Title: Chlorocebus sabaeus FLOT1 – Flotillin

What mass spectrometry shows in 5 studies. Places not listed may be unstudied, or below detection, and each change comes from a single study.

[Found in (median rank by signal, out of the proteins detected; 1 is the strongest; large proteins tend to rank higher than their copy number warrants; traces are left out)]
* Vero E6 cells (Chlorocebus sabaeus with Severe acute respiratory syndrome coronavirus 2) | no. 910 of 4300 (4 studies, 670 to 1100)
* Vero E6 cells | no. 1000 of 5100 (2 studies, 780 to 1200)
* COS-7 cells | no. 1700 of 7900 (1 study)